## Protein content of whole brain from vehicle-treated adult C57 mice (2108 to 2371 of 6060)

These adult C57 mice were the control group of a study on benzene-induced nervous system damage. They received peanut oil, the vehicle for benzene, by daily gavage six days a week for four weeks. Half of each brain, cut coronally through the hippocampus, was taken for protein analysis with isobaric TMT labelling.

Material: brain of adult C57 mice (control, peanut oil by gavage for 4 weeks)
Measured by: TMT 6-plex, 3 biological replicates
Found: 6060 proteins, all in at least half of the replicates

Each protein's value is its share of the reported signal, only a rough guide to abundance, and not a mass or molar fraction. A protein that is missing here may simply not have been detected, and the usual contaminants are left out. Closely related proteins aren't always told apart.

| rank | symbol | accession | abundance (ppm) |
| --- | --- | --- | --- |
| 2108 | Cnnm2 | Q3TWN3 | 130 |
| 2109 | Sec14l2 | Q99J08 | 130 |
| 2110 | Mcf2l | Q64096 | 130 |
| 2111 | Ube3c | Q80U95 | 130 |
| 2112 | Txn | P10639 | 130 |
| 2113 | Pick1 | Q62083 | 130 |
| 2114 | Rock1 | P70335 | 130 |
| 2115 | Ace | P09470 | 130 |
| 2116 | Wipf3 | P0C7L0 | 130 |
| 2117 | Cspg4 | Q8VHY0 | 130 |
| 2118 | Scn2b | Q56A07 | 130 |
| 2119 | Scyl1 | Q9EQC5 | 130 |
| 2120 | Fmnl1 | Q9JL26 | 130 |
| 2121 | Plppr3 | Q7TPB0 | 130 |
| 2122 | Khdrbs3 | Q9R226 | 130 |
| 2123 | Rpl18a | P62717 | 130 |
| 2124 | Syn3 | Q8JZP2 | 130 |
| 2125 | Kcnd3 | Q9Z0V1 | 130 |
| 2126 | Trappc12 | Q8K2L8 | 130 |
| 2127 | Ralgapb | Q8BQZ4 | 130 |
| 2128 | Cyth2 | P63034 | 130 |
| 2129 | Hdhd2 | Q3UGR5 | 130 |
| 2130 | Slc1a4 | O35874 | 130 |
| 2131 | Tomm22 | Q9CPQ3 | 130 |
| 2132 | Lactb | Q9EP89 | 130 |
| 2133 | Eif3j1/Eif3j2 | Q3UGC7 | 130 |
| 2134 | Syt3 | O35681 | 130 |
| 2135 | Nmral1 | Q8K2T1 | 130 |
| 2136 | Rpl23 | P62830 | 130 |
| 2137 | Czib | Q8BHG2 | 130 |
| 2138 | Arhgap25 | Q8BYW1 | 130 |
| 2139 | Habp4 | Q9JKS5 | 130 |
| 2140 | Prune1 | Q8BIW1 | 130 |
| 2141 | Armc10 | Q9D0L7 | 130 |
| 2142 | Mt3 | P28184 | 130 |
| 2143 | Scyl2 | Q8CFE4 | 130 |
| 2144 | Brinp1 | Q920P3 | 130 |
| 2145 | Pgam5 | Q8BX10 | 130 |
| 2146 | Cul4a | Q3TCH7 | 130 |
| 2147 | Washc4 | Q3UMB9 | 130 |
| 2148 | Emc1 | Q8C7X2 | 130 |
| 2149 | Ttr | P07309 | 130 |
| 2150 | Supv3l1 | Q80YD1 | 130 |
| 2151 | Ppp2r5c | Q60996 | 130 |
| 2152 | Pds5b | Q4VA53 | 130 |
| 2153 | Tm9sf2 | P58021 | 130 |
| 2154 | Tsc22d1 | P62500 | 130 |
| 2155 | Vps29 | Q9QZ88 | 130 |
| 2156 | Rps6ka5 | Q8C050 | 130 |
| 2157 | Tmx4 | Q8C0L0 | 130 |
| 2158 | Arfgap3 | Q9D8S3 | 130 |
| 2159 | Asah1 | Q9WV54 | 130 |
| 2160 | Ndufa3 | Q9CQ91 | 130 |
| 2161 | Ptgds | O09114 | 130 |
| 2162 | Pex14 | Q9R0A0 | 130 |
| 2163 | Pdp1 | Q3UV70 | 130 |
| 2164 | Pmm2 | Q9Z2M7 | 130 |
| 2165 | Prkag2 | Q91WG5 | 130 |
| 2166 | Pdxdc1 | Q99K01 | 130 |
| 2167 | Als2 | Q920R0 | 130 |
| 2168 | Jcad | Q5DTX6 | 130 |
| 2169 | Lxn | P70202 | 130 |
| 2170 | Kctd12 | Q6WVG3 | 130 |
| 2171 | Aacs | Q9D2R0 | 120 |
| 2172 | Guk1 | Q64520 | 120 |
| 2173 | Trpv2 | Q9WTR1 | 120 |
| 2174 | Jup | Q02257 | 120 |
| 2175 | Slc44a2 | Q8BY89 | 120 |
| 2176 | Tbcc | Q8VCN9 | 120 |
| 2177 | Etf1 | Q8BWY3 | 120 |
| 2178 | Dock10 | Q8BZN6 | 120 |
| 2179 | Lrp1b | Q9JI18 | 120 |
| 2180 | Cert1 | Q9EQG9 | 120 |
| 2181 | Rps11 | P62281 | 120 |
| 2182 | Washc5 | Q8C2E7 | 120 |
| 2183 | Ampd3 | O08739 | 120 |
| 2184 | Serpinb1a | Q9D154 | 120 |
| 2185 | Luc7l3 | Q5SUF2 | 120 |
| 2186 | Ighg2b | P01867 | 120 |
| 2187 | Gid8 | Q9D7M1 | 120 |
| 2188 | Rabl6 | Q5U3K5 | 120 |
| 2189 | Herc4 | Q6PAV2 | 120 |
| 2190 | Pik3r4 | Q8VD65 | 120 |
| 2191 | Slc2a13 | Q3UHK1 | 120 |
| 2192 | Fbxo22 | Q78JE5 | 120 |
| 2193 | Arvcf | P98203 | 120 |
| 2194 | Acp1 | Q9D358 | 120 |
| 2195 | Zdhhc5 | Q8VDZ4 | 120 |
| 2196 | Smap | Q9R0P4 | 120 |
| 2197 | Srsf7 | Q8BL97 | 120 |
| 2198 | Copz1 | P61924 | 120 |
| 2199 | Pabpn1 | Q8CCS6 | 120 |
| 2200 | Nudcd3 | Q8R1N4 | 120 |
| 2201 | Pfdn1 | Q9CWM4 | 120 |
| 2202 | Dnajc8 | Q6NZB0 | 120 |
| 2203 | Ap3s1 | Q9DCR2 | 120 |
| 2204 | Tagln2 | Q9WVA4 | 120 |
| 2205 | Hnmt | Q91VF2 | 120 |
| 2206 | Clvs1 | Q9D4C9 | 120 |
| 2207 | Cbr4 | Q91VT4 | 120 |
| 2208 | Tenm3 | Q9WTS6 | 120 |
| 2209 | Mrpl37 | Q921S7 | 120 |
| 2210 | Acads | Q07417 | 120 |
| 2211 | Snrpd3 | P62320 | 120 |
| 2212 | Eci2 | Q9WUR2 | 120 |
| 2213 | Htra2 | Q9JIY5 | 120 |
| 2214 | Ptprn | Q60673 | 120 |
| 2215 | Srp54 | P14576 | 120 |
| 2216 | Sdr39u1 | Q5M8N4 | 120 |
| 2217 | Urod | P70697 | 120 |
| 2218 | Acyp2 | P56375 | 120 |
| 2219 | Chid1 | Q922Q9 | 120 |
| 2220 | Rpl29 | P47915 | 120 |
| 2221 | Micos13 | Q8R404 | 120 |
| 2222 | Aimp2 | Q8R010 | 120 |
| 2223 | Mtap | Q9CQ65 | 120 |
| 2224 | Hectd1 | Q69ZR2 | 120 |
| 2225 | Ipo9 | Q91YE6 | 120 |
| 2226 | Hspbp1 | Q99P31 | 120 |
| 2227 | Ppp1ca | P62137 | 120 |
| 2228 | Brk1 | Q91VR8 | 120 |
| 2229 | Nup210 | Q9QY81 | 120 |
| 2230 | Cyb5r1 | Q9DB73 | 120 |
| 2231 | Hnrnph2 | P70333 | 120 |
| 2232 | Uba5 | Q8VE47 | 120 |
| 2233 | Hbs1l | Q69ZS7 | 120 |
| 2234 | Necab1 | Q8BG18 | 120 |
| 2235 | Vps53 | Q8CCB4 | 120 |
| 2236 | Vamp2 | P63044 | 120 |
| 2237 | Msrb2 | Q78J03 | 120 |
| 2238 | Ophn1 | Q99J31 | 120 |
| 2239 | Acot11 | Q8VHQ9 | 120 |
| 2240 | Ergic1 | Q9DC16 | 120 |
| 2241 | Nceh1 | Q8BLF1 | 120 |
| 2242 | Stmn3 | O70166 | 120 |
| 2243 | Plxna2 | P70207 | 120 |
| 2244 | Hars2 | Q99KK9 | 120 |
| 2245 | Ppp1r12c | Q3UMT1 | 120 |
| 2246 | Ccdc91 | Q9D8L5 | 120 |
| 2247 | Rpl10a | P53026 | 120 |
| 2248 | Rmnd1 | Q8CI78 | 120 |
| 2249 | Trappc3 | O55013 | 120 |
| 2250 | Rpl11 | Q9CXW4 | 120 |
| 2251 | Pik3r1 | P26450 | 120 |
| 2252 | Tiam1 | Q60610 | 120 |
| 2253 | Pmpcb | Q9CXT8 | 120 |
| 2254 | Ccdc90b | Q8C3X2 | 120 |
| 2255 | Trappc10 | Q3TLI0 | 120 |
| 2256 | Ccar1 | Q8CH18 | 120 |
| 2257 | Arl3 | Q9WUL7 | 120 |
| 2258 | Dock1 | Q8BUR4 | 120 |
| 2259 | Psmb2 | Q9R1P3 | 120 |
| 2260 | Acsl5 | Q8JZR0 | 120 |
| 2261 | Ubqln4 | Q99NB8 | 120 |
| 2262 | Slc25a23 | Q6GQS1 | 120 |
| 2263 | Actr3b | Q641P0 | 120 |
| 2264 | Mtx2 | O88441 | 120 |
| 2265 | Arfgap2 | Q99K28 | 120 |
| 2266 | Sarm1 | Q6PDS3 | 120 |
| 2267 | Mrps27 | Q8BK72 | 120 |
| 2268 | Vti1b | O88384 | 120 |
| 2269 | Prpf31 | Q8CCF0 | 120 |
| 2270 | Katnal1 | Q8K0T4 | 120 |
| 2271 | Rbm3 | O89086 | 120 |
| 2272 | Denr | Q9CQJ6 | 120 |
| 2273 | As3mt | Q91WU5 | 120 |
| 2274 | Snx32 | Q80ZJ7 | 120 |
| 2275 | Rpl35a | O55142 | 120 |
| 2276 | Tbca | P48428 | 120 |
| 2277 | Cc2d1b | Q8BRN9 | 120 |
| 2278 | Slc9a1 | Q61165 | 120 |
| 2279 | Clpb | Q60649 | 120 |
| 2280 | Reps1 | O54916 | 120 |
| 2281 | Ube2z | Q3UE37 | 120 |
| 2282 | Znfx1 | Q8R151 | 120 |
| 2283 | Hpcal1 | P62748 | 120 |
| 2284 | Nup98 | Q6PFD9 | 120 |
| 2285 | Camlg | P49070 | 120 |
| 2286 | Pitpnb | P53811 | 120 |
| 2287 | Prp4k | Q61136 | 120 |
| 2288 | Xpo5 | Q924C1 | 120 |
| 2289 | Fgf12/Fgf14 | P61329 | 120 |
| 2290 | Lzts1 | P60853 | 120 |
| 2291 | Folh1 | O35409 | 120 |
| 2292 | Tkfc | Q8VC30 | 120 |
| 2293 | Creld1 | Q91XD7 | 120 |
| 2294 | Rbsn | Q80Y56 | 120 |
| 2295 | Apc | Q61315 | 120 |
| 2296 | S100a1 | P56565 | 120 |
| 2297 | Ephb2 | P54763 | 120 |
| 2298 | Sgsm1 | Q8BPQ7 | 120 |
| 2299 | Ndufb11 | O09111 | 120 |
| 2300 | Cav1 | P49817 | 120 |
| 2301 | Eif3e | P60229 | 120 |
| 2302 | Sipa1l3 | G3X9J0 | 120 |
| 2303 | Sarnp | Q9D1J3 | 120 |
| 2304 | Pnpt1 | Q8K1R3 | 120 |
| 2305 | Lrrc57 | Q9D1G5 | 120 |
| 2306 | Ppm1h | Q3UYC0 | 120 |
| 2307 | Fgfr1op2 | Q9CRA9 | 120 |
| 2308 | Rabep2 | Q91WG2 | 120 |
| 2309 | Cox5b | P19536 | 120 |
| 2310 | C2cd4c | Q5HZI2 | 120 |
| 2311 | Ndufaf7 | Q9CWG8 | 120 |
| 2312 | Dgkq | Q6P5E8 | 120 |
| 2313 | Cacna1c | Q01815 | 120 |
| 2314 | Arfip2 | Q8K221 | 120 |
| 2315 | Efl1 | Q8C0D5 | 120 |
| 2316 | Lin7a | Q8JZS0 | 120 |
| 2317 | Cisd1 | Q91WS0 | 120 |
| 2318 | Arf1/Arf3/Arf2 | P84078 | 120 |
| 2319 | Phka1 | P18826 | 120 |
| 2320 | Ca8 | P28651 | 120 |
| 2321 | Stx6 | Q9JKK1 | 120 |
| 2322 | Pcsk2 | P21661 | 120 |
| 2323 | Usp12 | Q9D9M2 | 120 |
| 2324 | Dctn6 | Q9WUB4 | 120 |
| 2325 | H1-5 | P43276 | 110 |
| 2326 | Aqp4 | P55088 | 110 |
| 2327 | Ndufa6 | Q9CQZ5 | 110 |
| 2328 | Zmpste24 | Q80W54 | 110 |
| 2329 | Cope | O89079 | 110 |
| 2330 | Itpa | Q9D892 | 110 |
| 2331 | Clstn3 | Q99JH7 | 110 |
| 2332 | Actr1a | P61164 | 110 |
| 2333 | Mvp | Q9EQK5 | 110 |
| 2334 | Dcun1d1 | Q9QZ73 | 110 |
| 2335 | Gatb | Q99JT1 | 110 |
| 2336 | Pde8b | E9Q4S1 | 110 |
| 2337 | Jmy | Q9QXM1 | 110 |
| 2338 | Avl9 | Q80U56 | 110 |
| 2339 | Stxbp3 | Q60770 | 110 |
| 2340 | Cmtr1 | Q9DBC3 | 110 |
| 2341 | Rab6b | P61294 | 110 |
| 2342 | Slc25a18 | Q9DB41 | 110 |
| 2343 | Pfas | Q5SUR0 | 110 |
| 2344 | Map1lc3a | Q91VR7 | 110 |
| 2345 | Itih3 | Q61704 | 110 |
| 2346 | Stx5 | Q8K1E0 | 110 |
| 2347 | Eloc | P83940 | 110 |
| 2348 | Rpl14 | Q9CR57 | 110 |
| 2349 | Tdrkh | Q80VL1 | 110 |
| 2350 | Kpna1 | Q60960 | 110 |
| 2351 | Cox5a | P12787 | 110 |
| 2352 | Nexn | Q7TPW1 | 110 |
| 2353 | Ppm1b | P36993 | 110 |
| 2354 | Cpm | Q80V42 | 110 |
| 2355 | Dnajc3 | Q91YW3 | 110 |
| 2356 | Hsd17b11 | Q9EQ06 | 110 |
| 2357 | Cbarp | Q66L44 | 110 |
| 2358 | Rhog | P84096 | 110 |
| 2359 | Ptpn9 | O35239 | 110 |
| 2360 | Cdk14 | O35495 | 110 |
| 2361 | Mocs3 | A2BDX3 | 110 |
| 2362 | Rufy1 | Q8BIJ7 | 110 |
| 2363 | Eif3g | Q9Z1D1 | 110 |
| 2364 | Ces1c | P23953 | 110 |
| 2365 | Chmp6 | P0C0A3 | 110 |
| 2366 | Abcd3 | P55096 | 110 |
| 2367 | Ncbp2 | Q9CQ49 | 110 |
| 2368 | Stt3a | P46978 | 110 |
| 2369 | Stmn2 | P55821 | 110 |
| 2370 | Atp8a2 | P98200 | 110 |
| 2371 | Cst3 | P21460 | 110 |